TMEM30A (Cell cycle control protein), Sus scrofa [A0A287A5T0]

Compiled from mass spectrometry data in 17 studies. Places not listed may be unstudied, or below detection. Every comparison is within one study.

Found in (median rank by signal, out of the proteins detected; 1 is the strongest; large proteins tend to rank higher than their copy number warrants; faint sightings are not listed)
cecum: rank 680 of 3500 (1 study)
caudate nucleus: rank 1100 of 5100 (1 study)
sperm: rank 620 of 1500 (2 studies, 530 to 700)
pituitary gland: rank 1400 of 6400 (1 study)
sperm: rank 750 of 1700 (1 study)
lung: rank 1400 of 4600 (1 study)
cerebral cortex: rank 1400 of 4600 (1 study)
stomach fundus: rank 1400 of 2400 (1 study)
liver: rank 2300 of 5600 (1 study)
distal colon: rank 1800 of 3200 (1 study)
proximal colon: rank 2100 of 3500 (1 study)
pancreatic ductal organoids: rank 3400 of 8300 (1 study)
lung: rank 2900 of 6100 (1 study)
duodenum: rank 2200 of 3500 (1 study)
pancreas: rank 3100 of 6500 (2 studies, 3000 to 3200)
endometrium: rank 3100 of 5100 (1 study)
anterior pituitary cells: rank 3900 of 6400 (1 study)

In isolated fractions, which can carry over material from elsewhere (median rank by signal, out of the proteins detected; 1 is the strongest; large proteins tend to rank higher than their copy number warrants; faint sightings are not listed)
seminal plasma, extracellular vesicles: rank 310 of 1700 (2 studies, 200 to 410)
gastric parietal cells, tubulovesicles: rank 410 of 2400 (1 study)
gastric parietal cells, stimulation-associated vesicles: rank 480 of 2400 (1 study)